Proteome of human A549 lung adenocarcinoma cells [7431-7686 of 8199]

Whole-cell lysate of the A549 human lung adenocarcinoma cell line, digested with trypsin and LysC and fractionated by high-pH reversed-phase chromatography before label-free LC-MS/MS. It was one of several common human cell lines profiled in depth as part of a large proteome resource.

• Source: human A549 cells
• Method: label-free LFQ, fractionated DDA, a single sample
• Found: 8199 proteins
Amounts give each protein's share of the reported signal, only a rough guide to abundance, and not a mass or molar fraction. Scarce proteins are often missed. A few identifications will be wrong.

COQ10B: 1 ppm; STK35: 1 ppm; EDARADD: 1 ppm; PCYOX1L: 1 ppm; BCDIN3D: 1 ppm; SPPL2B: 1 ppm; SERPINA6: 1 ppm; BMAL1: 1 ppm.
BTN2A1/BTN2A2: 1 ppm; BEND7: 1 ppm; SLC29A2: 0.99 ppm; ZNF771: 0.99 ppm; ACOT4: 0.99 ppm; NAT9: 0.99 ppm; DENND2B: 0.99 ppm; ADAT2: 0.99 ppm.
METTL6: 0.99 ppm; AKAP5: 0.99 ppm; EYA3: 0.98 ppm; OSGIN1: 0.98 ppm; RHBDF1: 0.98 ppm; FRS2: 0.98 ppm; KCTD2: 0.98 ppm; SORL1: 0.98 ppm.
RGPD1/RGPD2: 0.98 ppm; KIAA0513: 0.98 ppm; SNX24: 0.97 ppm; STK17A: 0.97 ppm; PLEK2: 0.97 ppm; SKA2: 0.97 ppm; CNOT6: 0.96 ppm; GPN2: 0.96 ppm.
PTPRE: 0.96 ppm; C2orf72: 0.96 ppm; IGFBP3: 0.96 ppm; LIPH: 0.96 ppm; LCMT2: 0.96 ppm; SIRT7: 0.95 ppm; PRICKLE3: 0.95 ppm; TCEA2: 0.95 ppm.
FBXO5: 0.95 ppm; THUMPD2: 0.95 ppm; DVL3: 0.95 ppm; ADAT3: 0.95 ppm; RFLNB: 0.95 ppm; PRIMPOL: 0.95 ppm; SAP30L: 0.95 ppm; RUFY3: 0.94 ppm.
B7Z286 (SH3 and PX domain-containing protein 2B): 0.94 ppm; EFR3B: 0.94 ppm; R3HDM4: 0.94 ppm; DMD: 0.94 ppm; SLX4IP: 0.94 ppm; ELOVL1: 0.93 ppm; DVL1/DVL1P1: 0.93 ppm; SMAD6: 0.93 ppm.
GALNT11: 0.93 ppm; B4DNL3 (cDNA FLJ53145, highly similar to Ankycorbin): 0.93 ppm; PEDS1: 0.93 ppm; TSTD2: 0.93 ppm; PLEKHA3: 0.93 ppm; MROH1: 0.93 ppm; HCFC2: 0.93 ppm; CLYBL: 0.92 ppm.
ZBTB14: 0.92 ppm; BHLHE40: 0.92 ppm; FRAS1: 0.92 ppm; ARMC5: 0.92 ppm; KRT20: 0.92 ppm; ITM2C: 0.92 ppm; GFOD2: 0.92 ppm; NCOA1: 0.92 ppm.
SEC11C: 0.92 ppm; ZNF277: 0.92 ppm; ZNF410: 0.92 ppm; KATNIP: 0.92 ppm; CLSTN1: 0.92 ppm; PON1: 0.92 ppm; TBPL1: 0.91 ppm; SZT2: 0.91 ppm.
PMEPA1: 0.91 ppm; CSAD: 0.91 ppm; CCDC167: 0.91 ppm; KBTBD7: 0.91 ppm; TMEM128: 0.91 ppm; ARMCX5: 0.91 ppm; MINDY4: 0.9 ppm; KDM2B: 0.89 ppm.
STN1: 0.89 ppm; BMPR1A: 0.89 ppm; TTC12: 0.89 ppm; TFEB: 0.89 ppm; CCDC14: 0.89 ppm; ZFAND2B: 0.89 ppm; PRKCE: 0.89 ppm; MOB3A: 0.89 ppm.
FZD3: 0.88 ppm; FOXP4: 0.88 ppm; TOX2: 0.88 ppm; SGK3: 0.88 ppm; PYROXD1: 0.88 ppm; PRKAG2: 0.88 ppm; RWDD2B: 0.88 ppm; ITGB1BP1: 0.88 ppm.
OSCP1: 0.88 ppm; FBXL17: 0.87 ppm; MACIR: 0.87 ppm; C15orf61: 0.87 ppm; NACC2: 0.87 ppm; FHIT: 0.87 ppm; RELB: 0.87 ppm; NOCT: 0.87 ppm.
CHD7: 0.86 ppm; ZNF526: 0.86 ppm; PDK2: 0.86 ppm; GCHFR: 0.86 ppm; SUV39H1: 0.86 ppm; MBTPS1: 0.86 ppm; B4DM10 (cDNA FLJ58263, highly similar to Microtubule-associated protein 4): 0.86 ppm; Q9NV73 (cDNA FLJ10890 fis, clone NT2RP4002071): 0.86 ppm.
RAP2A: 0.86 ppm; USP54: 0.86 ppm; GATAD1: 0.86 ppm; KCTD21: 0.86 ppm; IP6K1: 0.86 ppm; C2orf68: 0.86 ppm; APLF: 0.85 ppm; DNAJC30: 0.85 ppm.
RNF115: 0.85 ppm; RBM18: 0.85 ppm; DPY19L4: 0.85 ppm; HOMER1: 0.85 ppm; MID2: 0.85 ppm; BRWD3: 0.85 ppm; SP110: 0.85 ppm; PHF1: 0.85 ppm.
SNX29: 0.85 ppm; MBIP: 0.84 ppm; AKIP1: 0.84 ppm; PLLP: 0.84 ppm; TLE4: 0.83 ppm; NUS1: 0.83 ppm; ALG14: 0.83 ppm; PORCN: 0.83 ppm.
GRK5: 0.83 ppm; BARGIN: 0.83 ppm; LATS1: 0.83 ppm; KLHL9: 0.83 ppm; PACC1: 0.83 ppm; MMAA: 0.82 ppm; SLC35G2: 0.82 ppm; CLDN1: 0.82 ppm.
TMOD1: 0.82 ppm; FAM76A: 0.82 ppm; KDM5B: 0.82 ppm; BBS7: 0.82 ppm; TMEM62: 0.82 ppm; TYW3: 0.81 ppm; PNMA1: 0.81 ppm; EMB: 0.81 ppm.
MAPT: 0.81 ppm; PPP1R12B: 0.81 ppm; UVSSA: 0.81 ppm; RNF187: 0.81 ppm; ST3GAL2: 0.8 ppm; MAST4: 0.8 ppm; SLC25A52: 0.8 ppm; DPH7: 0.8 ppm.
MAPK12: 0.8 ppm; STARD13: 0.8 ppm; LRP11: 0.8 ppm; AQP11: 0.8 ppm; FGFR1: 0.8 ppm; UBE3D: 0.8 ppm; ZNF358: 0.8 ppm; NEK6: 0.8 ppm.
RNF11: 0.8 ppm; SH3BP2: 0.8 ppm; DENND6A: 0.8 ppm; GCAT: 0.8 ppm; SYNJ1: 0.8 ppm; POC5: 0.79 ppm; FRMD5: 0.79 ppm; MFSD8: 0.79 ppm.
ZSCAN26: 0.79 ppm; RAB40C: 0.79 ppm; TBX3: 0.79 ppm; SERPINI1: 0.79 ppm; PLEKHH3: 0.79 ppm; PAX9: 0.79 ppm; SLC19A1: 0.79 ppm; GBA2: 0.79 ppm.
B7Z363 (cDNA FLJ58775): 0.79 ppm; CCN1: 0.78 ppm; CSPP1: 0.78 ppm; TECPR1: 0.78 ppm; NDFIP2: 0.78 ppm; CENPL: 0.78 ppm; BMPR2: 0.78 ppm; RMI1: 0.78 ppm.
SPHK2: 0.78 ppm; SLC6A9: 0.78 ppm; HACD1: 0.77 ppm; PIP5K1C: 0.77 ppm; CPNE7: 0.77 ppm; MTHFR: 0.77 ppm; PICK1: 0.77 ppm; RNF168: 0.76 ppm.
FRK: 0.76 ppm; TUSC1: 0.76 ppm; MFSD4B: 0.76 ppm; OIP5: 0.76 ppm; SLC35C1: 0.76 ppm; PHLDB3: 0.76 ppm; CDCA7: 0.76 ppm; MIEF1: 0.76 ppm.
TATDN3: 0.76 ppm; BBS2: 0.76 ppm; IL13RA1: 0.76 ppm; FBXO44: 0.75 ppm; INTS15: 0.75 ppm; OTUD1: 0.75 ppm; UBN1: 0.75 ppm; ARV1: 0.75 ppm.
METTL21A: 0.75 ppm; OPHN1: 0.74 ppm; KLF12: 0.74 ppm; NUDT7: 0.74 ppm; CARMIL1: 0.74 ppm; WWC2: 0.74 ppm; SELENON: 0.74 ppm; ZFP37: 0.74 ppm.
SEMA4C: 0.74 ppm; B7Z6I3 (DNA ligase): 0.74 ppm; CHTF8: 0.74 ppm; CEBPD: 0.74 ppm; ZHX3: 0.74 ppm; BDH1: 0.74 ppm; FBXW9: 0.74 ppm; DOLK: 0.74 ppm.
SPATA2: 0.73 ppm; EPC2: 0.73 ppm; TTC7B: 0.73 ppm; CCDC82: 0.73 ppm; ZBTB2: 0.73 ppm; MANEAL: 0.73 ppm; PHLPP1: 0.73 ppm; RNF130: 0.73 ppm.
AXIN1: 0.73 ppm; HASPIN: 0.73 ppm; PAOX: 0.72 ppm; S100PBP: 0.72 ppm; TNKS: 0.72 ppm; PARP16: 0.72 ppm; MPV17L2: 0.72 ppm; RWDD3: 0.72 ppm.